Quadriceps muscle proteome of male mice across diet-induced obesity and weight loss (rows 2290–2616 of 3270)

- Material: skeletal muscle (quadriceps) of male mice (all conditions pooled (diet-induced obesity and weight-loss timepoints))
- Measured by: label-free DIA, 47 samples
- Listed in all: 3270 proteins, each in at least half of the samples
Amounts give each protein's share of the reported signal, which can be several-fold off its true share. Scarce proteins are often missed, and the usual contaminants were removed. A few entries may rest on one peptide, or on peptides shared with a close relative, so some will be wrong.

| Rank | Gene name | Description | Abundance (ppm) | Seen in |
| --- | --- | --- | --- | --- |
| 2290 | Usp2 | Ubiquitin carboxyl-terminal hydrolase 2 | 7.6 | 47/47 |
| 2291 | Armc1 | Armadillo repeat-containing protein 1 | 7.6 | 47/47 |
| 2292 | Mrps26 | Small ribosomal subunit protein mS26 | 7.5 | 37/47 |
| 2293 | P01638 | Ig kappa chain V-V region L6 | 7.5 | 28/47 |
| 2294 | Tbrg4 | FAST kinase domain-containing protein 4 | 7.5 | 47/47 |
| 2295 | Copz1 | Coatomer subunit zeta-1 | 7.5 | 46/47 |
| 2296 | Rpl3 | Large ribosomal subunit protein uL3 | 7.5 | 47/47 |
| 2297 | Add1 | Alpha-adducin | 7.5 | 47/47 |
| 2298 | Phkg2 | Phosphorylase b kinase gamma catalytic chain, liver/testis isoform | 7.5 | 47/47 |
| 2299 | Eny2 | Transcription and mRNA export factor ENY2 | 7.5 | 39/47 |
| 2300 | Aasdhppt | L-aminoadipate-semialdehyde dehydrogenase-phosphopantetheinyl transferase | 7.5 | 47/47 |
| 2301 | Tsn | Translin | 7.5 | 47/47 |
| 2302 | Rwdd1 | RWD domain-containing protein 1 | 7.5 | 47/47 |
| 2303 | Ruvbl2 | RuvB-like 2 | 7.5 | 47/47 |
| 2304 | Pcyt1a | Choline-phosphate cytidylyltransferase A | 7.5 | 47/47 |
| 2305 | Itgb1bp2 | Integrin beta-1-binding protein 2 | 7.5 | 47/47 |
| 2306 | Atp5mc2/Atp5mc3/Atp5mc1 | ATP synthase F(0) complex subunit C2, mitochondrial | 7.4 | 43/47 |
| 2307 | Sdhaf1 | Succinate dehydrogenase assembly factor 1, mitochondrial | 7.4 | 45/47 |
| 2308 | Mpdu1 | Mannose-P-dolichol utilization defect 1 protein | 7.4 | 47/47 |
| 2309 | Vps4a | Vacuolar protein sorting-associated protein 4A | 7.4 | 47/47 |
| 2310 | Cox7a2l | Cytochrome c oxidase subunit 7A2-like, mitochondrial | 7.4 | 47/47 |
| 2311 | Atxn2l | Ataxin-2-like protein | 7.4 | 47/47 |
| 2312 | Ppp2r5e | Serine/threonine-protein phosphatase 2A 56 kDa regulatory subunit epsilon isoform | 7.3 | 47/47 |
| 2313 | Hspa12b | Heat shock 70 kDa protein 12B | 7.3 | 47/47 |
| 2314 | Khsrp | Far upstream element-binding protein 2 | 7.3 | 47/47 |
| 2315 | H1-1 | Histone H1.1 | 7.3 | 47/47 |
| 2316 | Dhodh | Dihydroorotate dehydrogenase (quinone), mitochondrial | 7.3 | 46/47 |
| 2317 | Nrbp1 | Nuclear receptor-binding protein | 7.3 | 47/47 |
| 2318 | Eepd1 | Endonuclease/exonuclease/phosphatase family domain-containing protein 1 | 7.3 | 47/47 |
| 2319 | Gclm | Glutamate--cysteine ligase regulatory subunit | 7.3 | 47/47 |
| 2320 | Srp54 | Signal recognition particle subunit SRP54 | 7.3 | 46/47 |
| 2321 | Mmab | Corrinoid adenosyltransferase MMAB | 7.3 | 47/47 |
| 2322 | Prpsap2 | Phosphoribosyl pyrophosphate synthase-associated protein 2 | 7.3 | 47/47 |
| 2323 | Gmps | GMP synthase [glutamine-hydrolyzing] | 7.3 | 47/47 |
| 2324 | Selenom | Selenoprotein M | 7.3 | 43/47 |
| 2325 | Nt5c | 5'(3')-deoxyribonucleotidase, cytosolic type | 7.2 | 40/47 |
| 2326 | Eif4a3 | Eukaryotic initiation factor 4A-III | 7.2 | 47/47 |
| 2327 | Usp4 | Ubiquitin carboxyl-terminal hydrolase 4 | 7.2 | 47/47 |
| 2328 | Dpep1 | Dipeptidase 1 | 7.2 | 47/47 |
| 2329 | Ppm1f | Protein phosphatase 1F | 7.2 | 47/47 |
| 2330 | Thy1 | Thy-1 membrane glycoprotein | 7.2 | 46/47 |
| 2331 | Eps15 | Epidermal growth factor receptor substrate 15 | 7.2 | 47/47 |
| 2332 | Chd4 | Chromodomain-helicase-DNA-binding protein 4 | 7.2 | 47/47 |
| 2333 | Mrpl28 | Large ribosomal subunit protein bL28m | 7.2 | 47/47 |
| 2334 | Rragd | Ras-related GTP-binding protein D | 7.2 | 47/47 |
| 2335 | Dffa | DNA fragmentation factor subunit alpha | 7.2 | 46/47 |
| 2336 | Mfge8 | Lactadherin | 7.2 | 47/47 |
| 2337 | Tmem256 | Transmembrane protein 256 | 7.2 | 46/47 |
| 2338 | Iqgap1 | Ras GTPase-activating-like protein IQGAP1 | 7.1 | 47/47 |
| 2339 | Slc25a1 | Tricarboxylate transport protein, mitochondrial | 7.1 | 47/47 |
| 2340 | Ddx3y | ATP-dependent RNA helicase DDX3Y | 7.1 | 47/47 |
| 2341 | Tm9sf3 | Transmembrane 9 superfamily member 3 | 7.1 | 47/47 |
| 2342 | Hypk | Huntingtin-interacting protein K | 7.1 | 47/47 |
| 2343 | Timm29 | Mitochondrial import inner membrane translocase subunit Tim29 | 7.1 | 47/47 |
| 2344 | Abra | Actin-binding Rho-activating protein | 7.1 | 47/47 |
| 2345 | Ucp1 | Mitochondrial brown fat uncoupling protein 1 | 7.1 | 47/47 |
| 2346 | Enpp4 | Bis(5'-adenosyl)-triphosphatase enpp4 | 7.1 | 47/47 |
| 2347 | Dhrs11 | Dehydrogenase/reductase SDR family member 11 | 7.1 | 45/47 |
| 2348 | Niban1 | Protein Niban 1 | 7 | 47/47 |
| 2349 | Arhgap1 | Rho GTPase-activating protein 1 | 7 | 47/47 |
| 2350 | Cmas | N-acylneuraminate cytidylyltransferase | 7 | 47/47 |
| 2351 | Golga3 | Golgin subfamily A member 3 | 7 | 47/47 |
| 2352 | Rheb | GTP-binding protein Rheb | 7 | 46/47 |
| 2353 | Snrpf | Small nuclear ribonucleoprotein F | 7 | 47/47 |
| 2354 | Camk1 | Calcium/calmodulin-dependent protein kinase type 1 | 7 | 47/47 |
| 2355 | Pex11b | Peroxisomal membrane protein 11B | 7 | 47/47 |
| 2356 | Gtpbp1 | GTP-binding protein 1 | 7 | 47/47 |
| 2357 | Tmem258 | Dolichyl-diphosphooligosaccharide--protein glycosyltransferase subunit TMEM258 | 7 | 45/47 |
| 2358 | Ppp1r1a | Protein phosphatase 1 regulatory subunit 1A | 7 | 45/47 |
| 2359 | Ewsr1 | RNA-binding protein EWS | 7 | 45/47 |
| 2360 | Dcxr | L-xylulose reductase | 6.9 | 47/47 |
| 2361 | Dync1li2 | Cytoplasmic dynein 1 light intermediate chain 2 | 6.9 | 47/47 |
| 2362 | Vbp1 | Prefoldin subunit 3 | 6.9 | 47/47 |
| 2363 | Pcmtd1 | Protein-L-isoaspartate O-methyltransferase domain-containing protein 1 | 6.9 | 46/47 |
| 2364 | Gltp | Glycolipid transfer protein | 6.9 | 47/47 |
| 2365 | Abcd3 | ATP-binding cassette sub-family D member 3 | 6.9 | 47/47 |
| 2366 | Tpsb2 | Tryptase beta-2 | 6.9 | 45/47 |
| 2367 | Acss2 | Acetyl-coenzyme A synthetase, cytoplasmic | 6.9 | 47/47 |
| 2368 | Gdpd1 | Lysophospholipase D GDPD1 | 6.9 | 47/47 |
| 2369 | Zyx | Zyxin | 6.9 | 47/47 |
| 2370 | Ptbp1 | Polypyrimidine tract-binding protein 1 | 6.9 | 47/47 |
| 2371 | Slc2a1 | Solute carrier family 2, facilitated glucose transporter member 1 | 6.8 | 47/47 |
| 2372 | Sec61g | Protein transport protein Sec61 subunit gamma | 6.8 | 47/47 |
| 2373 | Cd151 | CD151 antigen | 6.8 | 47/47 |
| 2374 | Mrpl3 | Large ribosomal subunit protein uL3m | 6.8 | 47/47 |
| 2375 | Mecp2 | Methyl-CpG-binding protein 2 | 6.8 | 47/47 |
| 2376 | Chtop | Chromatin target of PRMT1 protein | 6.8 | 47/47 |
| 2377 | Dsp | Desmoplakin | 6.8 | 47/47 |
| 2378 | Celf2 | CUGBP Elav-like family member 2 | 6.8 | 47/47 |
| 2379 | Tacc2 | Transforming acidic coiled-coil-containing protein 2 | 6.8 | 47/47 |
| 2380 | Lipe | Hormone-sensitive lipase | 6.8 | 47/47 |
| 2381 | Mrps21 | Small ribosomal subunit protein bS21m | 6.8 | 47/47 |
| 2382 | Rmnd1 | Required for meiotic nuclear division protein 1 homolog | 6.8 | 45/47 |
| 2383 | Isca1 | Iron-sulfur cluster assembly 1 homolog, mitochondrial | 6.8 | 47/47 |
| 2384 | Ube3a | Ubiquitin-protein ligase E3A | 6.8 | 47/47 |
| 2385 | Selenoo | Protein adenylyltransferase SelO, mitochondrial | 6.7 | 43/47 |
| 2386 | Alg3 | Dol-P-Man:Man(5)GlcNAc(2)-PP-Dol alpha-1,3-mannosyltransferase | 6.7 | 47/47 |
| 2387 | Rab35 | Ras-related protein Rab-35 | 6.7 | 47/47 |
| 2388 | Myh14 | Myosin-14 | 6.7 | 47/47 |
| 2389 | Zng1 | Zinc-regulated GTPase metalloprotein activator 1 | 6.7 | 47/47 |
| 2390 | Vamp7 | Vesicle-associated membrane protein 7 | 6.7 | 47/47 |
| 2391 | Pgs1 | CDP-diacylglycerol--glycerol-3-phosphate 3-phosphatidyltransferase, mitochondrial | 6.7 | 47/47 |
| 2392 | Nes | Nestin | 6.7 | 47/47 |
| 2393 | Ppp6c | Serine/threonine-protein phosphatase 6 catalytic subunit | 6.7 | 47/47 |
| 2394 | Mipep | Mitochondrial intermediate peptidase | 6.7 | 47/47 |
| 2395 | Tnpo1 | Transportin-1 | 6.7 | 47/47 |
| 2396 | Serpinf1 | Pigment epithelium-derived factor | 6.7 | 42/47 |
| 2397 | Pak2 | Serine/threonine-protein kinase PAK 2 | 6.6 | 47/47 |
| 2398 | Adprs | ADP-ribosylhydrolase ARH3 | 6.6 | 47/47 |
| 2399 | Actr3b | Actin-related protein 3B | 6.6 | 35/47 |
| 2400 | Hmga1 | High mobility group protein HMG-I/HMG-Y | 6.6 | 47/47 |
| 2401 | Aktip | AKT-interacting protein | 6.6 | 45/47 |
| 2402 | Mrpl46 | Large ribosomal subunit protein mL46 | 6.6 | 47/47 |
| 2403 | Tnpo2 | Transportin-2 | 6.6 | 40/47 |
| 2404 | Atp6v1e1 | V-type proton ATPase subunit E 1 | 6.6 | 47/47 |
| 2405 | Mrps18a | Large ribosomal subunit protein mL66 | 6.6 | 47/47 |
| 2406 | Mterf2 | Transcription termination factor 2, mitochondrial | 6.6 | 38/47 |
| 2407 | Edc4 | Enhancer of mRNA-decapping protein 4 | 6.6 | 47/47 |
| 2408 | Sorbs1 | Sorbin and SH3 domain-containing protein 1 | 6.6 | 47/47 |
| 2409 | C5 | Complement C5 | 6.6 | 42/47 |
| 2410 | Ndc80 | Kinetochore protein NDC80 homolog | 6.6 | 32/47 |
| 2411 | Mapre2 | Microtubule-associated protein RP/EB family member 2 | 6.6 | 47/47 |
| 2412 | Mrps25 | Small ribosomal subunit protein mS25 | 6.6 | 47/47 |
| 2413 | Pkig | cAMP-dependent protein kinase inhibitor gamma | 6.6 | 36/47 |
| 2414 | Cyp27a1 | Sterol 26-hydroxylase, mitochondrial | 6.6 | 47/47 |
| 2415 | Atp6v1d | V-type proton ATPase subunit D | 6.5 | 47/47 |
| 2416 | Larp1 | La-related protein 1 | 6.5 | 47/47 |
| 2417 | Snap23 | Synaptosomal-associated protein 23 | 6.5 | 47/47 |
| 2418 | Qrsl1 | Glutamyl-tRNA(Gln) amidotransferase subunit A, mitochondrial | 6.5 | 47/47 |
| 2419 | Ppp6r3 | Serine/threonine-protein phosphatase 6 regulatory subunit 3 | 6.5 | 47/47 |
| 2420 | Ubxn4 | UBX domain-containing protein 4 | 6.5 | 47/47 |
| 2421 | Tmem223 | Transmembrane protein 223 | 6.5 | 47/47 |
| 2422 | Hebp1 | Heme-binding protein 1 | 6.5 | 47/47 |
| 2423 | Reep1 | Receptor expression-enhancing protein 1 | 6.5 | 47/47 |
| 2424 | Them6 | Protein THEM6 | 6.5 | 47/47 |
| 2425 | Nlrx1 | NLR family member X1 | 6.4 | 47/47 |
| 2426 | Galm | Galactose mutarotase | 6.4 | 47/47 |
| 2427 | Slc3a2 | Amino acid transporter heavy chain SLC3A2 | 6.4 | 47/47 |
| 2428 | Lrrc38 | Leucine-rich repeat-containing protein 38 | 6.4 | 43/47 |
| 2429 | Cnp | 2',3'-cyclic-nucleotide 3'-phosphodiesterase | 6.4 | 47/47 |
| 2430 | Rdh14 | Retinol dehydrogenase 14 | 6.4 | 47/47 |
| 2431 | Tbx15 | T-box transcription factor TBX15 | 6.4 | 43/47 |
| 2432 | Psme2 | Proteasome activator complex subunit 2 | 6.4 | 47/47 |
| 2433 | Cdkn1b | Cyclin-dependent kinase inhibitor 1B | 6.4 | 47/47 |
| 2434 | Rbm24 | RNA-binding protein 24 | 6.4 | 47/47 |
| 2435 | CEFIP | Cardiac-enriched FHL2-interacting protein | 6.3 | 47/47 |
| 2436 | Kdelr1 | ER lumen protein-retaining receptor 1 | 6.3 | 46/47 |
| 2437 | Babam2 | BRISC and BRCA1-A complex member 2 | 6.3 | 47/47 |
| 2438 | Pm20d2 | Xaa-Arg dipeptidase | 6.3 | 47/47 |
| 2439 | Lpin1 | Phosphatidate phosphatase LPIN1 | 6.3 | 47/47 |
| 2440 | Ndufaf5 | Arginine-hydroxylase NDUFAF5, mitochondrial | 6.3 | 47/47 |
| 2441 | Mrps30 | Large ribosomal subunit protein mL65 | 6.3 | 47/47 |
| 2442 | Q91V76 | Ester hydrolase C11orf54 homolog | 6.3 | 47/47 |
| 2443 | Comp | Cartilage oligomeric matrix protein | 6.3 | 42/47 |
| 2444 | Lamtor3 | Ragulator complex protein LAMTOR3 | 6.2 | 41/47 |
| 2445 | Arpc1b | Actin-related protein 2/3 complex subunit 1B | 6.2 | 47/47 |
| 2446 | Lyrm4 | LYR motif-containing protein 4 | 6.2 | 47/47 |
| 2447 | Mrpl11 | Large ribosomal subunit protein uL11m | 6.2 | 33/47 |
| 2448 | Copb2 | Coatomer subunit beta' | 6.2 | 47/47 |
| 2449 | Flii | Protein flightless-1 homolog | 6.2 | 47/47 |
| 2450 | Slc25a15 | Mitochondrial ornithine transporter 1 | 6.2 | 47/47 |
| 2451 | Hp | Haptoglobin | 6.2 | 45/47 |
| 2452 | Bcs1l | Mitochondrial chaperone BCS1 | 6.2 | 47/47 |
| 2453 | Irf3 | Interferon regulatory factor 3 | 6.2 | 47/47 |
| 2454 | Rhot1 | Mitochondrial Rho GTPase 1 | 6.2 | 42/47 |
| 2455 | Ssb | Lupus La protein homolog | 6.2 | 47/47 |
| 2456 | Bnip2 | BCL2/adenovirus E1B 19 kDa protein-interacting protein 2 | 6.2 | 47/47 |
| 2457 | Hdac6 | Protein deacetylase HDAC6 | 6.2 | 42/47 |
| 2458 | Hnrnpf | Heterogeneous nuclear ribonucleoprotein F | 6.2 | 47/47 |
| 2459 | Nudt7 | Peroxisomal coenzyme A diphosphatase NUDT7 | 6.2 | 47/47 |
| 2460 | Tbc1d1 | TBC1 domain family member 1 | 6.2 | 47/47 |
| 2461 | Man1a1 | Mannosyl-oligosaccharide 1,2-alpha-mannosidase IA | 6.2 | 24/47 |
| 2462 | Aldh3a2 | Aldehyde dehydrogenase family 3 member A2 | 6.2 | 46/47 |
| 2463 | Dbnl | Drebrin-like protein | 6.2 | 47/47 |
| 2464 | P01664 | Ig kappa chain V-III region CBPC 101 | 6.2 | 46/47 |
| 2465 | Ruvbl1 | RuvB-like 1 | 6.2 | 47/47 |
| 2466 | Dek | Protein DEK | 6.2 | 47/47 |
| 2467 | Pym1 | Partner of Y14 and mago | 6.2 | 47/47 |
| 2468 | Rock2 | Rho-associated protein kinase 2 | 6.2 | 47/47 |
| 2469 | Cfb | Complement factor B | 6.2 | 47/47 |
| 2470 | H2ac21 | Histone H2A type 2-B | 6.2 | 47/47 |
| 2471 | Uba5 | Ubiquitin-like modifier-activating enzyme 5 | 6.2 | 45/47 |
| 2472 | Pdcd10 | Programmed cell death protein 10 | 6.2 | 46/47 |
| 2473 | Uap1l1 | UDP-N-acetylhexosamine pyrophosphorylase-like protein 1 | 6.1 | 47/47 |
| 2474 | Hsd17b11 | Estradiol 17-beta-dehydrogenase 11 | 6.1 | 47/47 |
| 2475 | Cap1 | Adenylyl cyclase-associated protein 1 | 6.1 | 47/47 |
| 2476 | Atp6v1h | V-type proton ATPase subunit H | 6.1 | 47/47 |
| 2477 | Sec24a | Protein transport protein Sec24A | 6.1 | 47/47 |
| 2478 | Cpne3 | Copine-3 | 6.1 | 44/47 |
| 2479 | Mia3 | Transport and Golgi organization protein 1 homolog | 6.1 | 47/47 |
| 2480 | Mrpl38 | Large ribosomal subunit protein mL38 | 6.1 | 47/47 |
| 2481 | Ppox | Protoporphyrinogen oxidase | 6.1 | 47/47 |
| 2482 | Pelo | Protein pelota homolog | 6.1 | 47/47 |
| 2483 | Igfbp5 | Insulin-like growth factor-binding protein 5 | 6.1 | 47/47 |
| 2484 | Scn2a | Sodium channel protein type 2 subunit alpha | 6.1 | 43/47 |
| 2485 | Klc2 | Kinesin light chain 2 | 6.1 | 47/47 |
| 2486 | Tpd52 | Tumor protein D52 | 6.1 | 38/47 |
| 2487 | Xirp2 | Xin actin-binding repeat-containing protein 2 | 6.1 | 47/47 |
| 2488 | Clasp1 | CLIP-associating protein 1 | 6.1 | 47/47 |
| 2489 | Kctd12 | BTB/POZ domain-containing protein KCTD12 | 6 | 47/47 |
| 2490 | Akap1 | A-kinase anchor protein 1, mitochondrial | 6 | 47/47 |
| 2491 | Pltp | Phospholipid transfer protein | 6 | 42/47 |
| 2492 | Naa20 | N-alpha-acetyltransferase 20 | 6 | 47/47 |
| 2493 | Bag2 | BAG family molecular chaperone regulator 2 | 6 | 45/47 |
| 2494 | Cotl1 | Coactosin-like protein | 6 | 31/47 |
| 2495 | Nek9 | Serine/threonine-protein kinase Nek9 | 6 | 47/47 |
| 2496 | Acox1 | Peroxisomal acyl-coenzyme A oxidase 1 | 6 | 47/47 |
| 2497 | Rab4a/Rab4b | Ras-related protein Rab-4A | 6 | 43/47 |
| 2498 | Sult1a1 | Sulfotransferase 1A1 | 6 | 46/47 |
| 2499 | Mrps9 | Small ribosomal subunit protein uS9m | 6 | 47/47 |
| 2500 | Cbr3 | Carbonyl reductase [NADPH] 3 | 5.9 | 39/47 |
| 2501 | Cab39l | Calcium-binding protein 39-like | 5.9 | 47/47 |
| 2502 | Mrps35 | Small ribosomal subunit protein mS35 | 5.9 | 47/47 |
| 2503 | Itih4 | Inter alpha-trypsin inhibitor, heavy chain 4 | 5.9 | 47/47 |
| 2504 | Rbm14 | RNA-binding protein 14 | 5.9 | 47/47 |
| 2505 | Sec23ip | SEC23-interacting protein | 5.9 | 47/47 |
| 2506 | Chid1 | Chitinase domain-containing protein 1 | 5.9 | 42/47 |
| 2507 | Bnip3 | BCL2/adenovirus E1B 19 kDa protein-interacting protein 3 | 5.9 | 46/47 |
| 2508 | Itga6 | Integrin alpha-6 | 5.8 | 47/47 |
| 2509 | Postn | Periostin | 5.8 | 47/47 |
| 2510 | Pcnp | PEST proteolytic signal-containing nuclear protein | 5.8 | 47/47 |
| 2511 | St3gal6 | Type 2 lactosamine alpha-2,3-sialyltransferase | 5.8 | 47/47 |
| 2512 | Ubl3 | Ubiquitin-like protein 3 | 5.8 | 46/47 |
| 2513 | Tmem33 | Transmembrane protein 33 | 5.8 | 46/47 |
| 2514 | Cep290 | Centrosomal protein of 290 kDa | 5.8 | 43/47 |
| 2515 | Entpd1 | Ectonucleoside triphosphate diphosphohydrolase 1 | 5.8 | 30/47 |
| 2516 | Cfi | Complement factor I | 5.8 | 46/47 |
| 2517 | Ecsit | Evolutionarily conserved signaling intermediate in Toll pathway, mitochondrial | 5.7 | 47/47 |
| 2518 | Osbpl9 | Oxysterol-binding protein-related protein 9 | 5.7 | 47/47 |
| 2519 | Hnrnpul1 | Heterogeneous nuclear ribonucleoprotein U-like protein 1 | 5.7 | 47/47 |
| 2520 | Clasp2 | CLIP-associating protein 2 | 5.7 | 47/47 |
| 2521 | Prdx4 | Peroxiredoxin-4 | 5.7 | 44/47 |
| 2522 | Abhd14b | Putative protein-lysine deacylase ABHD14B | 5.7 | 47/47 |
| 2523 | Kif1c | Kinesin-like protein KIF1C | 5.7 | 47/47 |
| 2524 | Phldb1 | Pleckstrin homology-like domain family B member 1 | 5.6 | 27/47 |
| 2525 | Tceal5 | Transcription elongation factor A protein-like 5 | 5.6 | 47/47 |
| 2526 | Telo2 | Telomere length regulation protein TEL2 homolog | 5.6 | 47/47 |
| 2527 | Celf1 | CUGBP Elav-like family member 1 | 5.6 | 34/47 |
| 2528 | Paip1 | Polyadenylate-binding protein-interacting protein 1 | 5.6 | 47/47 |
| 2529 | Snx5 | Sorting nexin-5 | 5.6 | 47/47 |
| 2530 | Naa50 | N-alpha-acetyltransferase 50 | 5.6 | 47/47 |
| 2531 | Tbcel | Tubulin-specific chaperone cofactor E-like protein | 5.6 | 37/47 |
| 2532 | Dynlt1 | Dynein light chain Tctex-type 1 | 5.6 | 47/47 |
| 2533 | Ppp6r2 | Serine/threonine-protein phosphatase 6 regulatory subunit 2 | 5.6 | 47/47 |
| 2534 | Smtnl1 | Smoothelin-like protein 1 | 5.6 | 47/47 |
| 2535 | Them4 | Acyl-coenzyme A thioesterase THEM4 | 5.6 | 45/47 |
| 2536 | Bst2 | Bone marrow stromal antigen 2 | 5.6 | 47/47 |
| 2537 | Mknk1 | MAP kinase-interacting serine/threonine-protein kinase 1 | 5.5 | 47/47 |
| 2538 | Mycbp | c-Myc-binding protein | 5.5 | 47/47 |
| 2539 | Thrsp | Thyroid hormone-inducible hepatic protein | 5.5 | 33/47 |
| 2540 | Kif1b | Kinesin-like protein KIF1B | 5.5 | 47/47 |
| 2541 | Fyco1 | FYVE and coiled-coil domain-containing protein 1 | 5.5 | 47/47 |
| 2542 | Trim16 | Tripartite motif-containing protein 16 | 5.5 | 47/47 |
| 2543 | Top1 | DNA topoisomerase 1 | 5.5 | 47/47 |
| 2544 | Tmem177 | Transmembrane protein 177 | 5.5 | 44/47 |
| 2545 | Grsf1 | G-rich sequence factor 1 | 5.5 | 47/47 |
| 2546 | Nefh | Neurofilament heavy polypeptide | 5.5 | 47/47 |
| 2547 | Mrps16 | Small ribosomal subunit protein bS16m | 5.5 | 47/47 |
| 2548 | Srp9 | Signal recognition particle 9 kDa protein | 5.5 | 29/47 |
| 2549 | Tmsb10 | Thymosin beta-10 | 5.5 | 28/47 |
| 2550 | Scoc | Short coiled-coil protein | 5.5 | 44/47 |
| 2551 | Ldhd | Probable D-lactate dehydrogenase, mitochondrial | 5.5 | 47/47 |
| 2552 | Cert1 | Ceramide transfer protein | 5.5 | 38/47 |
| 2553 | Pde6d | Retinal rod rhodopsin-sensitive cGMP 3',5'-cyclic phosphodiesterase subunit delta | 5.5 | 31/47 |
| 2554 | Ube3c | Ubiquitin-protein ligase E3C | 5.5 | 45/47 |
| 2555 | Fn3krp | Ketosamine-3-kinase | 5.4 | 47/47 |
| 2556 | Lrrfip1/Lrrfip2 | Leucine-rich repeat flightless-interacting protein 1 | 5.4 | 33/47 |
| 2557 | Lgals3 | Galectin-3 | 5.4 | 43/47 |
| 2558 | Man2c1 | Alpha-mannosidase 2C1 | 5.4 | 47/47 |
| 2559 | Nhlrc1 | E3 ubiquitin-protein ligase NHLRC1 | 5.4 | 45/47 |
| 2560 | Lyrm7 | Complex III assembly factor LYRM7 | 5.4 | 42/47 |
| 2561 | Cpe | Carboxypeptidase E | 5.4 | 47/47 |
| 2562 | Dkc1 | H/ACA ribonucleoprotein complex subunit DKC1 | 5.4 | 47/47 |
| 2563 | Mrpl4 | Large ribosomal subunit protein uL4m | 5.4 | 47/47 |
| 2564 | Zfand6 | AN1-type zinc finger protein 6 | 5.4 | 40/47 |
| 2565 | Oxa1l | Mitochondrial inner membrane protein OXA1L | 5.4 | 39/47 |
| 2566 | Stk38l | Serine/threonine-protein kinase 38-like | 5.4 | 46/47 |
| 2567 | Rrp12 | RRP12-like protein | 5.4 | 38/47 |
| 2568 | Dctn4 | Dynactin subunit 4 | 5.3 | 47/47 |
| 2569 | Agt | Angiotensinogen | 5.3 | 47/47 |
| 2570 | Atp6v1c1 | V-type proton ATPase subunit C 1 | 5.3 | 47/47 |
| 2571 | Hk1 | Hexokinase-1 | 5.3 | 35/47 |
| 2572 | Fbxo6 | F-box only protein 6 | 5.3 | 47/47 |
| 2573 | Agfg1 | Arf-GAP domain and FG repeat-containing protein 1 | 5.3 | 43/47 |
| 2574 | Pde12 | 2',5'-phosphodiesterase 12 | 5.3 | 47/47 |
| 2575 | Sars2 | Serine--tRNA ligase, mitochondrial | 5.3 | 47/47 |
| 2576 | Mapk8 | Mitogen-activated protein kinase 8 | 5.3 | 39/47 |
| 2577 | Mcat | Malonyl-CoA-acyl carrier protein transacylase, mitochondrial | 5.3 | 47/47 |
| 2578 | Acsf3 | Malonate--CoA ligase ACSF3, mitochondrial | 5.3 | 47/47 |
| 2579 | Msrb2 | Methionine-R-sulfoxide reductase B2, mitochondrial | 5.3 | 37/47 |
| 2580 | C4b | Complement C4-B | 5.3 | 47/47 |
| 2581 | Pip4p2 | Type 2 phosphatidylinositol 4,5-bisphosphate 4-phosphatase | 5.3 | 41/47 |
| 2582 | Eif4g3 | Eukaryotic translation initiation factor 4 gamma 3 | 5.2 | 47/47 |
| 2583 | Dmac1 | Distal membrane-arm assembly complex protein 1 | 5.2 | 47/47 |
| 2584 | Ubap2 | Ubiquitin-associated protein 2 | 5.2 | 47/47 |
| 2585 | Ifitm3 | Interferon-induced transmembrane protein 3 | 5.2 | 35/47 |
| 2586 | Crbn | Protein cereblon | 5.2 | 45/47 |
| 2587 | Hectd1 | E3 ubiquitin-protein ligase HECTD1 | 5.2 | 47/47 |
| 2588 | Dnaaf5 | Dynein axonemal assembly factor 5 | 5.2 | 47/47 |
| 2589 | ODAD3 | Outer dynein arm-docking complex subunit 3 | 5.2 | 47/47 |
| 2590 | Abca8a/Abca9 | ABC-type organic anion transporter ABCA8A | 5.2 | 47/47 |
| 2591 | Itm2c | Integral membrane protein 2C | 5.2 | 27/47 |
| 2592 | Acat2 | Acetyl-CoA acetyltransferase, cytosolic | 5.2 | 47/47 |
| 2593 | Coro1a | Coronin-1A | 5.2 | 47/47 |
| 2594 | Smpdl3a | Cyclic GMP-AMP phosphodiesterase SMPDL3A | 5.1 | 38/47 |
| 2595 | Flot2 | Flotillin-2 | 5.1 | 47/47 |
| 2596 | Sec63 | Translocation protein SEC63 homolog | 5.1 | 47/47 |
| 2597 | Pgam5 | Serine/threonine-protein phosphatase PGAM5, mitochondrial | 5.1 | 46/47 |
| 2598 | Uba6 | Ubiquitin-like modifier-activating enzyme 6 | 5.1 | 47/47 |
| 2599 | Ipo4 | Importin-4 | 5.1 | 47/47 |
| 2600 | Mrpl53 | Large ribosomal subunit protein mL53 | 5.1 | 47/47 |
| 2601 | Mrpl9 | Large ribosomal subunit protein bL9m | 5.1 | 47/47 |
| 2602 | Abcf3 | ATP-binding cassette sub-family F member 3 | 5.1 | 47/47 |
| 2603 | Clint1 | Clathrin interactor 1 | 5.1 | 47/47 |
| 2604 | Psph | Phosphoserine phosphatase | 5.1 | 47/47 |
| 2605 | Szrd1 | SUZ RNA-binding domain-containing | 5.1 | 47/47 |
| 2606 | Rilpl1 | RILP-like protein 1 | 5.1 | 47/47 |
| 2607 | Diablo | Diablo IAP-binding mitochondrial protein | 5 | 47/47 |
| 2608 | Ablim3 | Actin-binding LIM protein 3 | 5 | 47/47 |
| 2609 | Lman2l | VIP36-like protein | 5 | 47/47 |
| 2610 | Mrpl44 | Large ribosomal subunit protein mL44 | 5 | 46/47 |
| 2611 | Map1lc3a | Microtubule-associated protein 1 light chain 3 alpha | 5 | 43/47 |
| 2612 | Polr2h | DNA-directed RNA polymerases I, II, and III subunit RPABC3 | 5 | 46/47 |
| 2613 | Faf1 | FAS-associated factor 1 | 5 | 47/47 |
| 2614 | Ctsh | Pro-cathepsin H | 5 | 41/47 |
| 2615 | Ube4a | Ubiquitin conjugation factor E4 A | 5 | 47/47 |
| 2616 | Golt1b | Vesicle transport protein GOT1B | 5 | 47/47 |